**ArfGAP with FG repeats 1a (agfg1a), Danio rerio**

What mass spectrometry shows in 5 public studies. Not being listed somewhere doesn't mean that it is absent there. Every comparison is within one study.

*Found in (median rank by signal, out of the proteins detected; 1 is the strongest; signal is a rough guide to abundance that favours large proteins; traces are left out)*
* PAC2 cells [#1500 of 6400 (1 study)]
* ventricle [#1800 of 5000 (1 study)]
* atrium [#2100 of 5300 (1 study)]
* liver [#3200 of 5200 (1 study)]
* larval trunk [#3700 of 5700 (1 study)]
* embryo [#5300 of 7700 (1 study)]